== UPF0637 protein SAOUHSC_01054 (SAOUHSC_01054), Staphylococcus aureus ==

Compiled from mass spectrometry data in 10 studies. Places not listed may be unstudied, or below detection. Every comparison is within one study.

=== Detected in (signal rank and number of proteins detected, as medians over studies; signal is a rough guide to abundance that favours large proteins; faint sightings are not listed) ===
- cultured cells [#340 of 1400 (9 studies, middle half 290 to 390)]

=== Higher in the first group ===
- Staphylococcus aureus NCTC 8325 cultures in exponential growth phase | 3.13 µM I16 vs DMSO, exponential phase | 1.7× (n=3)

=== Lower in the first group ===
- Staphylococcus aureus USA300 JE2 strains grown in Mueller-Hinton broth | monensin-resistant mutant 2 vs susceptible parent strain | 1.3× (n=2)
- Staphylococcus aureus USA300 JE2 strains grown in Mueller-Hinton broth | monensin-resistant mutant 3 vs susceptible parent strain | 1.5× (n=2)
- Staphylococcus aureus USA300 JE2 strains grown in Mueller-Hinton broth | monensin-resistant mutant 4 vs susceptible parent strain | 1.4× (n=2)